**Homo sapiens A8KA74 cDNA FLJ76065**

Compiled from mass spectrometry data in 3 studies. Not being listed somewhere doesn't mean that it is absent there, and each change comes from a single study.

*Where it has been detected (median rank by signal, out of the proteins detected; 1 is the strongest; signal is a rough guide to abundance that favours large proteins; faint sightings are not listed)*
• T2 cells: no. 1300 of 4700 (1 study)
• T24 cells: no. 1600 of 5700 (1 study)

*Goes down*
• human gingival fibroblasts cultured in vitro; HSV-1 infection 36 h vs 0 h: 1.7x (n=3)
• human gingival fibroblasts cultured in vitro; HSV-1 infection 48 h vs 0 h: 1.8x (n=3)